## TG 18:1_22:4_22:6

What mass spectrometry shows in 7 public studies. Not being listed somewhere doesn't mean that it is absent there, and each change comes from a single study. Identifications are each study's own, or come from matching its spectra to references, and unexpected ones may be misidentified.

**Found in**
- liver (Mus musculus): 3 studies
- U2OS cells (Homo sapiens): 1 study
- white adipose tissue (Homo sapiens): 1 study
- heart (Mus musculus): 1 study
- liver tumor (Mus musculus): 1 study
- bone marrow-derived macrophages (Mus musculus): 1 study
- brain (Mus musculus): 1 study

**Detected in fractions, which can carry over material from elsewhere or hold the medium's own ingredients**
- heart, mitochondria (Mus musculus): 1 study

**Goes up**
- LPS plus IFNγ vs untreated, in bone marrow-derived macrophages from mice: 1.9x (n=4)
- ethanol binge (5 g/kg, 9 h) vs saline, fat-1 mice on a high-fat diet, in liver of female fat-1 transgenic mice fed a high-fat diet: 2x (n=7)
- dimerizer (8 h) vs untreated, in human U2OS osteosarcoma cells expressing Dmr-PERK: 1.9x (n=3)
- dimerizer (24 h) vs untreated, in human U2OS osteosarcoma cells expressing Dmr-PERK: 3.5x (n=3)

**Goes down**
- Fads2 knockout vs wild type, in liver of 8-10 week old male C57BL/6J mice: 2.6x (n=3)